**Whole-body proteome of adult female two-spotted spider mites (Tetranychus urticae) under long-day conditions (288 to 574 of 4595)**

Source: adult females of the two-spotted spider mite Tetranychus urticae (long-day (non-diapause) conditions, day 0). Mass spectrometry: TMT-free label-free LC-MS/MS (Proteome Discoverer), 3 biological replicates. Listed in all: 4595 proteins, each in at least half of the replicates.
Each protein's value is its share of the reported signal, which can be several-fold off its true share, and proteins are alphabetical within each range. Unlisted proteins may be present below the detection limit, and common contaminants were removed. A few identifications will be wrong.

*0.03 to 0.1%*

| id | protein |
| --- | --- |
| tetur01g00170 | length:373 (n/a) (phosphoserine aminotransferase) |
| tetur01g00740 | length:1043 (n/a) (exportin-1) |
| tetur01g02450 | length:366 (n/a) (pyruvate dehydrogenase) |
| tetur01g03260 | length:386 (n/a) (4-hydroxyphenylpyruvate dioxygenase) |
| tetur01g03320 | length:146 (n/a) (ribosomal protein S16) |
| tetur01g04390 | length:384 (n/a) (unnamed protein product) |
| tetur01g04530 | length:414 (AACT2) (Acetoacetyl-CoA thiolase 2) |
| tetur01g04550 | length:415 (AACT1) (Acetoacetyl-CoA thiolase 1) |
| tetur01g05730 | length:208 (ApoD28) (Apolipoprotein D precursor) (n/a) (apolipoprotein D) |
| tetur01g06160 | length:332 (n/a) (unnamed protein product) |
| tetur01g06190 | length:323 (n/a) (secretagogin) (n/a) (secretagogin) |
| tetur01g06430 | length:874 (n/a) (puromycin-sensitive aminopeptidase) |
| tetur01g06510 | length:288 (n/a) (thioredoxin-like 1) |
| tetur01g06830 | length:972 (n/a) (alanyl-tRNA synthetase, cytoplasmic) |
| tetur01g06890 | length:125 (n/a) (vacuolar ATP synthase subunit F) |
| tetur01g07270 | length:688 (n/a) (AMP deaminase) |
| tetur01g07310 | length:705 (n/a) (Carbamoyl-phosphate synthase L chain ATP-binding) |
| tetur01g08880 | length:566 (n/a) (SH3 and PX domain-containing 3-like protein) |
| tetur01g09060 | length:1101 (IPO3) (Importin beta-3) (n/a) (unnamed protein product) |
| tetur01g09390 | length:149 (n/a) (ribosomal protein L28) |
| tetur01g10040 | length:277 (n/a) (PREDICTED: similar to CG6416-PF, isoform F) |
| tetur01g10230 | length:432 (n/a) (unnamed protein product) |
| tetur01g12180 | length:316 (n/a) (peroxisomal biogenesis factor 19) |
| tetur01g13710 | length:446 (n/a) (multifunctional protein ADE2) |
| tetur01g14480 | length:494 (n/a) (PREDICTED: similar to Ubiquitin carboxyl-terminal hydrolase 14) |
| tetur01g15220 | length:359 (n/a) (small glutamine-rich tetratricopeptide repeat-containing protein alpha) |
| tetur01g16090 | length:608 (n/a) (phosphoglucomutase) |
| tetur01g16140 | length:197 (n/a) (hypothetical protein MM_2923) |
| tetur02g00800 | length:1533 (n/a) (glycogen debranching enzyme) |
| tetur02g02110 | length:189 (n/a) (Splicing factor, arginine/serine-rich 3) |
| tetur02g02120 | length:430 (n/a) (Hypothetical protein) |
| tetur02g02280 | length:543 (n/a) (myelin expression factor 2) |
| tetur02g03220 | length:579 (n/a) (unnamed protein product) |
| tetur02g04300 | length:172 (n/a) (hypothetical protein) |
| tetur02g04310 | length:398 (n/a) (unnamed protein product) |
| tetur02g08180 | length:361 (n/a) (heterogeneous nuclear ribonucleoprotein) |
| tetur02g08320 | length:480 (n/a) (adenylosuccinate lyase) |
| tetur02g08680 | length:206 (n/a) (Peroxidase) |
| tetur02g09470 | length:209 (n/a) (Thioredoxin-dependent peroxide reductase, mitochondrial precursor) |
| tetur02g10090 | length:553 (n/a) (EH-domain containing 1) |
| tetur02g10540 | length:660 (n/a) (ALP/Enigma encoding family member) (n/a) (ALP/Enigma encoding family member) |
| tetur02g10790 | length:206 (n/a) (ATP synthase subunit O, mitochondrial precursor) (n/a) (ATP synthase subunit O, mitochondrial precursor) |
| tetur02g11410 | length:202 (n/a) (aldose reductase) |
| tetur02g11450 | length:534 (n/a) (peptidase) |
| tetur02g11530 | length:321 (n/a) (alcohol dehydrogenase) |
| tetur02g12010 | length:913 (n/a) (pre-mRNA-processing factor 6) |
| tetur02g12320 | length:178 (PLAT1) (PLAT single domain protein) (PLAT1) (PLAT/LH2 single domain protein) (n/a) (PLAT/LH2 single domain protein) (n/a) (Hypothetical protein) |
| tetur02g12930 | length:517 (n/a) (unnamed protein product) |
| tetur02g13250 | length:190 (n/a) (prefoldin subunit 3) |
| tetur03g00100 | length:222 (n/a) (ribosomal protein L10) |
| tetur03g02660 | length:434 (n/a) (succinyl-CoA synthetase subunit beta) |
| tetur03g03730 | length:259 (n/a) (PE-PGRS family protein) |
| tetur03g05780 | length:182 (n/a) (ADP-ribosylation factor 1) |
| tetur03g06360 | length:587 (n/a) (unnamed protein product) |
| tetur03g06460 | length:131 (n/a) (PREDICTED: hCG1994130-like) |
| tetur03g07650 | length:1176 (n/a) (UNCoordinated family member) |
| tetur03g07920 | length:219 (TuGSTd06) (Glutathione S-transferase, delta class) |
| tetur03g09230 | length:225 (TuGSTm01) (Glutathione S-transferase, class mu) |
| tetur03g10083 | length:325 (n/a) (hypothetical protein) |
| tetur04g01630 | length:421 (n/a) (unnamed protein product) |
| tetur04g02690 | length:245 (n/a) (Proteasome subunit alpha type-6) |
| tetur04g03250 | length:217 (n/a) (unknown) |
| tetur04g03850 | length:324 (n/a) (NSFL1 cofactor p47) |
| tetur04g03940 | length:638 (n/a) (unnamed protein product) |
| tetur04g05160 | length:268 (n/a) (Proteasome subunit alpha type-4) |
| tetur04g05280 | length:641 (n/a) (PREDICTED: similar to igf2 mRNA binding protein, putative) |
| tetur04g05420 | length:1820 (n/a) (PREDICTED: chromodomain helicase DNA binding protein 5) |
| tetur04g05980 | length:187 (ApoD17) (Apolipoprotein D precursor) (n/a) (lipoprotein Blc) |
| tetur04g06650 | length:248 (n/a) (Hypothetical protein) |
| tetur04g07970 | length:158 (n/a) (40S ribosomal protein S11) |
| tetur04g09300 | length:85 (n/a) (40S ribosomal protein S27) |
| tetur05g00910 | length:319 (n/a) (unnamed protein product) |
| tetur05g02070 | length:855 (n/a) (advillin) |
| tetur05g02350 | length:391 (n/a) (Proliferation-associated protein 2G4) |
| tetur05g02790 | length:270 (CPR 25) (cuticle protein) |
| tetur05g03640 | length:188 (n/a) (ribosomal protein L19) |
| tetur05g04260 | length:1180 (n/a) (pyruvate carboxylase) |
| tetur05g04480 | length:799 (n/a) (glycinamide ribonucleotide synthetase-aminoimidazole ribonucleotide synthetase-glycinamide ribonucleotide transformylase) |
| tetur05g04560 | length:307 (WTSP8) (Wannes-Thomas Secreted Protein 8) (n/a) (Hypothetical protein) |
| tetur05g04700 | length:449 (TuLeg-10) (Legumain) |
| tetur05g05180 | length:219 (TuGSTm02) (Glutathione S-transferase, class mu) (n/a) (TuGSTm02) (n/a) (TuGST) (n/a) (unnamed protein product) |
| tetur05g06230 | length:646 (n/a) (dolichyl-diphosphooligosaccharide--protein glycosyltransferase subunit 2) |
| tetur05g06960 | length:539 (n/a) (glycosyl hydrolase) |
| tetur05g08020 | length:480 (n/a) (aspartyl-tRNA synthetase) |
| tetur05g09110 | length:218 (n/a) (Hypothetical protein) |
| tetur06g00230 | length:333 (n/a) (Hypothetical protein) |
| tetur06g00630 | length:1710 (n/a) (class V myosin) |
| tetur06g01550 | length:244 (CPAP 10) (cuticular protein analogous to peritrophins 1-A) |
| tetur06g01590 | length:530 (n/a) (unnamed protein product) |
| tetur06g01780 | length:239 (n/a) (splicing factor, arginine/serine-rich 9) |
| tetur06g03930 | length:711 (n/a) (hypothetical protein) |
| tetur06g03980 | length:915 (n/a) (unnamed protein product) |
| tetur06g05560 | length:780 (n/a) (sarcalumenin) |
| tetur06g05720 | length:258 (n/a) (adenylate kinase) |
| tetur06g05840 | length:594 (n/a) (bifunctional purine biosynthesis protein PURH) |
| tetur06g05890 | length:429 (n/a) (H/ACA ribonucleoprotein complex subunit 4) |
| tetur06g05900 | length:542 (n/a) (unnamed protein product) |
| tetur06g06130 | length:951 (n/a) (vinculin) |
| tetur07g01750 | length:543 (n/a) (Hypothetical protein) |
| tetur07g01990 | length:503 (n/a) (26S proteasome non-ATPase regulatory subunit 3) |
| tetur07g03200 | length:111 (n/a) (death-associated protein) |
| tetur07g03460 | length:183 (n/a) (magnesium-dependent phosphatase 1) |
| tetur07g03710 | length:264 (n/a) (ras-related protein Rab-8A) |
| tetur07g03940 | length:673 (n/a) (acylamino-acid-releasing enzyme) |
| tetur07g04530 | length:151 (n/a) (60S ribosomal protein L27a) |
| tetur07g04610 | length:951 (n/a) (AP-2 complex subunit alpha-2) |
| tetur07g05480 | length:217 (n/a) (vitellogenin fused with superoxide dismutase) |
| tetur07g05720 | length:352 (n/a) (adenosine kinase) |
| tetur07g06070 | length:636 (n/a) (unnamed protein product) |
| tetur07g07190 | length:851 (n/a) (dynamin) |
| tetur07g07340 | length:635 (n/a) (methylenetetrahydrofolate dehydrogenase) |
| tetur07g07440 | length:258 (n/a) (unnamed protein product) |
| tetur08g00140 | length:483 (n/a) (elongation factor Tu) |
| tetur08g00510 | length:457 (n/a) (dihydrolipoamide succinyltransferase) |
| tetur08g01260 | length:424 (n/a) (26S protease regulatory subunit 6A) |
| tetur08g02810 | length:176 (n/a) (glutathione peroxidase) |
| tetur08g02830 | length:1330 (PUR4) (Phosphoribosylformylglycinamidine synthase) |
| tetur08g03210 | length:386 (n/a) (succinate dehydrogenase) |
| tetur08g03220 | length:214 (n/a) (Nascent polypeptide-associated complex subunit alpha) |
| tetur08g03290 | length:114 (n/a) (Hypothetical protein) |
| tetur08g03830 | length:150 (n/a) (Hypothetical protein) |
| tetur08g04350 | length:1308 (n/a) (unnamed protein product) |
| tetur08g04760 | length:65 (n/a) (Hypothetical protein) |
| tetur08g05230 | length:999 (n/a) (unnamed protein product) |
| tetur08g05630 | length:191 (n/a) (60S ribosomal protein L9) |
| tetur08g05730 | length:509 (n/a) (PREDICTED: solute carrier family 7) |
| tetur08g06190 | length:437 (n/a) (26S protease regulatory subunit 8) |
| tetur08g06310 | length:457 (n/a) (V-type proton ATPase subunit H) |
| tetur08g07030 | length:158 (n/a) (40S ribosomal protein S19) |
| tetur08g07120 | length:125 (n/a) (glutaredoxin) |
| tetur08g07230 | length:199 (n/a) (troponin i) |
| tetur09g01670 | length:592 (n/a) (3-hydroxyisobutyrate dehydrogenase) |
| tetur09g01730 | length:444 (n/a) (puromycin-sensitive aminopeptidase) |
| tetur09g02210 | length:148 (bic) (Similar to Drosophila melanogaster protein bicaudal |
| tetur09g02220 | length:337 (PRM) (Paramyosin homologue) (n/a) (unnamed protein product) |
| tetur09g02250 | length:429 (n/a) (protein TFG) |
| tetur09g02350 | length:1147 (n/a) (Membrane Calcium ATPase family member) |
| tetur09g03620 | length:128 (TuCPI-3) (Cystatin) |
| tetur09g03950 | length:768 (n/a) (unnamed protein product) |
| tetur09g04090 | length:336 (n/a) (eukaryotic translation initiation factor 2 subunit 1) |
| tetur09g05070 | length:290 (n/a) (Hypothetical protein) |
| tetur09g05080 | length:209 (n/a) (troponin I) |
| tetur09g05150 | length:804 (n/a) (endoplasmin) |
| tetur09g05390 | length:608 (n/a) (26S proteasome non-ATPase regulatory subunit 1) |
| tetur09g05730 | length:621 (n/a) (unnamed protein product) |
| tetur09g06150 | length:2212 (n/a) (carbamoylphosphate synthetase/aspartate transcarbamylase/dihydroorotase) |
| tetur09g06290 | length:351 (n/a) (glycerol-3-phosphate dehydrogenase) |
| tetur09g06470 | length:319 (n/a) (Hypothetical protein) |
| tetur109g00020 | length:213 (n/a) (Hypothetical protein) |
| tetur10g00500 | length:513 (n/a) (4-aminobutyrate aminotransferase) |
| tetur10g00800 | length:619 (n/a) (cell cycle associated protein 1) |
| tetur10g01170 | length:851 (n/a) (programmed cell death 6-interacting protein) |
| tetur10g02520 | length:329 (n/a) (eukaryotic translation initiation factor 3 subunit I) |
| tetur10g02780 | length:451 (n/a) (serine carboxypeptidase, putative) |
| tetur10g03230 | length:515 (DLD) (dihydrolipoamide dehydrogenase) |
| tetur10g03710 | length:195 (n/a) (Receptor expression-enhancing protein 5) |
| tetur10g03840 | length:439 (n/a) (dolichyl-diphosphooligosaccharide--protein glycosyltransferase 48 kDa subunit precursor) |
| tetur10g04010 | length:421 (n/a) (26S proteasome non-ATPase regulatory subunit 11) |
| tetur10g04120 | length:502 (n/a) (seryl-tRNA synthetase) |
| tetur11g00530 | length:507 (CYP392A6) (Cytochrome P450 - CYP392A6) |
| tetur11g01320 | length:255 (n/a) (electron transfer flavoprotein, beta subunit) |
| tetur11g02140 | length:1110 (n/a) (unnamed protein product) |
| tetur11g02280 | length:415 (Ctbp) (C-terminal binding protein) (n/a) (C-terminal binding protein) |
| tetur11g02780 | length:505 (n/a) (pyruvate dehydrogenase complex dihydrolipoamide acetyltransferase) |
| tetur11g03190 | length:267 (PURA) (Transcriptional activator protein Pur-alpha) |
| tetur11g03200 | length:1477 (n/a) (unnamed protein product) |
| tetur11g04040 | length:1293 (TuABCB-mdr2) (ABC-transporter, class B, similar to mdr49) |
| tetur11g04070 | length:1302 (n/a) (beta-Ig-H3/fasciclin) |
| tetur11g04560 | length:403 (n/a) (26S protease regulatory subunit S10B) |
| tetur11g05000 | length:491 (CYP385C2) (Cytochrome P450 - CYP385C2) |
| tetur11g05670 | length:441 (n/a) (ornithine aminotransferase) |
| tetur12g00070 | length:671 (n/a) (phosphoenolpyruvate carboxykinase) |
| tetur12g00550 | length:263 (n/a) (C-factor) |
| tetur12g01820 | length:325 (TuPap-38) (Cathepsin L) |
| tetur12g01860 | length:331 (TuPap-41) (Cathepsin L) |
| tetur12g01960 | length:563 (Pp2A-29B) (Protein phosphatase 2A at 29B (Pp2A-29B)) (n/a) (protein phosphatase 2) |
| tetur12g02190 | length:443 (n/a) (PREDICTED: DEAD) |
| tetur12g03130 | length:264 (n/a) (S-formylglutathione hydrolase) |
| tetur12g03790 | length:510 (n/a) (2,3-bisphosphoglycerate-independent phosphoglycerate mutase) |
| tetur12g04290 | length:331 (n/a) (cytosolic malate dehydrogenase) |
| tetur13g00800 | length:61 (n/a) (Hypothetical protein) |
| tetur13g01820 | length:843 (n/a) (PREDICTED: ubiquitin specific peptidase 5) |
| tetur13g04400 | length:726 (YARS) (tyrosyl-tRNA synthetase, cytoplasmic) (n/a) (tyrosyl-tRNA synthetase, cytoplasmic) |
| tetur14g00900 | length:1001 (n/a) (unnamed protein product) |
| tetur14g01450 | length:71 (n/a) (60S ribosomal protein L38) |
| tetur14g03190 | length:383 (n/a) (hypothetical protein IscW_ISCW022785) |
| tetur14g03530 | length:271 (Rieske) (Cytochrome bc1 complex, Rieske protein) |
| tetur15g02730 | length:1268 (n/a) (UNCoordinated family member) |
| tetur15g02740 | length:488 (ank) (cytoskeleton binding) |
| tetur16g00260 | length:1593 (n/a) (UDP-glucose ceramide glucosyltransferase-like 1) |
| tetur16g00540 | length:442 (ERF1) (Eukaryotic peptide chain release factor (eRF) subunit-1) |
| tetur16g00580 | length:354 (n/a) (26S proteasome non-ATPase regulatory subunit 4) |
| tetur16g00880 | length:128 (n/a) (40S ribosomal protein S30) |
| tetur16g01530 | length:1211 (n/a) (unnamed protein product) |
| tetur16g01940 | length:632 (n/a) (nucleolar protein 56) |
| tetur16g03110 | length:275 (n/a) (eukaryotic translation initiation factor 3 subunit H) |
| tetur17g01140 | length:288 (n/a) (PREDICTED: hypothetical protein) |
| tetur17g01780 | length:328 (n/a) (3-hydroxyisobutyrate dehydrogenase) |
| tetur17g03700 | length:415 (n/a) (unnamed protein product) |
| tetur17g03710 | length:364 (n/a) (innexin, putative) |
| tetur18g00160 | length:1224 (n/a) (lethal) |
| tetur18g00890 | length:1215 (n/a) (unnamed protein product) |
| tetur18g01260 | length:471 (n/a) (cathepsin A) |
| tetur18g01400 | length:1025 (n/a) (unnamed protein product) |
| tetur18g01730 | length:690 (n/a) (eukaryotic translation initiation factor 3 subunit B) |
| tetur18g03030 | length:846 (n/a) (TEP1) |
| tetur18g03380 | length:141 (n/a) (large subunit ribosomal protein 23) |
| tetur19g00580 | length:276 (n/a) (syntaxin-7) |
| tetur19g00610 | length:312 (n/a) (26S proteasome non-ATPase regulatory subunit 14) |
| tetur19g00750 | length:272 (n/a) (prohibitin) |
| tetur19g01900 | length:489 (n/a) (PREDICTED: similar to prolylcarboxypeptidase) |
| tetur19g03110 | length:1688 (n/a) (lethal) |
| tetur19g03230 | length:239 (PCARP) (Putative Cell Adhesion / Receptor Protein) (n/a) (Hypothetical protein) |
| tetur20g00200 | length:380 (SERP) (Secreted Protein with 8aa repeat structure) (n/a) (Hypothetical protein) |
| tetur20g00900 | length:102 (n/a) (Hypothetical protein) |
| tetur20g01970 | length:286 (n/a) (3-hydroxyanthranilate 3,4-dioxygenase) |
| tetur20g02640 | length:648 (n/a) (PREDICTED: similar to Fasciclin-1 precursor) |
| tetur20g02710 | length:570 (n/a) (eukaryotic translation initiation factor 3 subunit L) |
| tetur21g00760 | length:1236 (n/a) (cullin-associated NEDD8-dissociated protein 1) |
| tetur21g02170 | length:2356 (ACCase) (acetyl coenzyme A decarboxylase) |
| tetur22g00070 | length:907 (n/a) (isoleucyl-tRNA synthetase) |
| tetur22g00710 | length:108 (n/a) (thioredoxin) |
| tetur22g01310 | length:514 (n/a) (unnamed protein product) |
| tetur22g01500 | length:78 (n/a) (large subunit ribosomal protein 29) |
| tetur22g02630 | length:244 (n/a) (proteasome) |
| tetur23g00430 | length:447 (n/a) (eukaryotic translation initiation factor 3 subunit E) |
| tetur23g00960 | length:150 (n/a) (40S ribosomal protein S15) |
| tetur23g01290 | length:352 (TuPap-37) (Cathepsin L) |
| tetur23g02451 | length:736 (GPD) (Glycerol-3-phosphate dehydrogenase, mitochondrial) (n/a) (n/a) |
| tetur24g00150 | length:896 (n/a) (coatomer protein complex, subunit beta 2) |
| tetur24g01160 | length:288 (n/a) (unnamed protein product) |
| tetur24g01750 | length:371 (n/a) (protein phosphatase 1A) |
| tetur24g01810 | length:530 (n/a) (unnamed protein product) |
| tetur24g01930 | length:1003 (n/a) (lysosomal alpha-mannosidase) |
| tetur24g02340 | length:319 (n/a) (Nitrilase/cyanide hydratase and apolipoprotein N-acyltransferase) |
| tetur25g00020 | length:784 (n/a) (unnamed protein product) |
| tetur25g00370 | length:490 (n/a) (Hypothetical protein) |
| tetur25g00680 | length:420 (n/a) (acyl-CoA dehydrogenase) |
| tetur25g00690 | length:428 (n/a) (acyl-CoA dehydrogenase) |
| tetur26g00240 | length:206 (n/a) (ras-related protein Rab-7a) |
| tetur26g01570 | length:177 (n/a) (histone 1) |
| tetur26g02130 | length:253 (n/a) (Transmembrane emp24 domain-containing protein 10 precursor) |
| tetur26g02180 | length:252 (CPR 3) (cuticle protein) (CPR 3) (cuticle protein) (CPR 3) (cuticle protein) |
| tetur26g02250 | length:352 (n/a) (26S proteasome non-ATPase regulatory subunit 7) |
| tetur27g00090 | length:334 (CPAP 3) (cuticular protein analogous to peritrophins 1-A) |
| tetur27g01490 | length:1987 (n/a) (laminin A) |
| tetur27g01500 | length:1597 (n/a) (laminin alpha-4 chain, putative) |
| tetur27g01880 | length:222 (n/a) (GTP-binding nuclear protein Ran) |
| tetur27g02190 | length:571 (n/a) (asparaginyl-tRNA synthetase) |
| tetur282g00020 | length:193 (n/a) (outer membrane lipoprotein Blc) |
| tetur28g00530 | length:116 (n/a) (60S ribosomal protein L30) |
| tetur28g00890 | length:891 (n/a) (coatomer subunit gamma-2) |
| tetur28g01140 | length:263 (n/a) (3-oxoacyl-acyl-carrier-protein reductase) |
| tetur28g01740 | length:257 (n/a) (3-oxoacyl-acyl-carrier-protein reductase) |
| tetur28g01760 | length:450 (TuLeg-5) (Legumain) |
| tetur28g01790 | length:699 (n/a) (prolyl endopeptidase) |
| tetur28g01920 | length:206 (n/a) (60S ribosomal protein L13a) |
| tetur28g02400 | length:219 (n/a) (60S ribosomal protein L10a) |
| tetur28g02490 | length:490 (n/a) (unnamed protein product) |
| tetur28g02520 | length:207 (n/a) (unnamed protein product) |
| tetur29g00190 | length:300 (PHB2) (Prohibitin-2) (PHB2) (Prohibitin-2) |
| tetur29g00240 | length:220 (n/a) (charged multivesicular body protein 4b) |
| tetur29g00620 | length:585 (TuABCF-02) (ABC-transporter, class F) |
| tetur29g00820 | length:563 (TuCCE-48) (Carboxyl/cholinesterase) |
| tetur30g00340 | length:290 (n/a) (Proteasome subunit alpha type-1) |
| tetur30g02350 | length:634 (GUSB 1) (beta-glucuronidase) |
| tetur31g00990 | length:133 (n/a) (ATP synthase E chain) |
| tetur31g01100 | length:463 (n/a) (unnamed protein product) |
| tetur31g01690 | length:518 (n/a) (Smarcd1 protein) |
| tetur32g00130 | length:394 (n/a) (3-hydroxyisobutyryl-CoA hydrolase, mitochondrial precursor) |
| tetur32g02090 | length:201 (CPR 2) (cuticle protein) |
| tetur33g01390 | length:390 (n/a) (26S proteasome non-ATPase regulatory subunit 6) |
| tetur34g00550 | length:383 (n/a) (conserved hypothetical protein) |
| tetur35g00730 | length:313 (AT1B1) (Sodium/potassium-transporting ATPase subunit beta) (Nrv) (cation transmembrane transporter activity) |
| tetur35g00760 | length:452 (n/a) (26S protease regulatory subunit 4) |
| tetur36g00130 | length:135 (RProt S24) (Ribosomal protein S24) |
| tetur36g01050 | length:237 (n/a) (dihydropteridine reductase) |
| tetur36g01170 | length:146 (n/a) (heterochromatin protein 1) |
| tetur37g00330 | length:627 (TuCCE-57) (Carboxyl/cholinesterase) |
| tetur37g00350 | length:345 (n/a) (PREDICTED: similar to solute carrier family 25) |
| tetur38g00420 | length:220 (n/a) (peptidylprolyl isomerase B) |
| tetur39g00640 | length:189 (n/a) (calcyphosin-like protein) |
| tetur41g00530 | length:227 (n/a) (Vacuolar proton pump subunit E 1) |
| tetur41g00590 | length:252 (n/a) (heterogeneous nuclear ribonucleoprotein D-like) |
| tetur43g00240 | length:943 (n/a) (unnamed protein product) |
| tetur43g00520 | length:1523 (n/a) (microtubule-actin crosslinking factor 1) |
| tetur540g00010 | length:285 (n/a) (puromycin-sensitive aminopeptidase) |